# obr-1 Oxysterol-binding protein in Caenorhabditis elegans

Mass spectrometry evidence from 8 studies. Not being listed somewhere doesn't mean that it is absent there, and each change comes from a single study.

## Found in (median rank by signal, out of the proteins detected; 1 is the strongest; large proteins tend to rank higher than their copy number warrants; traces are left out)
intestine	#1500 of 2200 (1 study)
young adult	#2800 of 5200 (2 studies, 2700 to 2800)
whole organism	#3200 of 5300 (1 study)
whole animal	#3300 of 5000 (3 studies, 2400 to 3400)

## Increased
added Sip1 vs no added chaperone [insoluble fraction of lysate from non-synchronized hsp-17 deletion Caenorhabditis elegans heated at 37 °C]: 1.7-fold (n=4)

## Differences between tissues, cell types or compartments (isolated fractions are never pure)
gonad vs intestine, single-worm tissue [Caenorhabditis elegans]: quantified only in intestine, 1 worm (n=6)
gonad vs intestine, tissue pooled from five worms [Caenorhabditis elegans]: quantified only in intestine, 5 worms (n=4)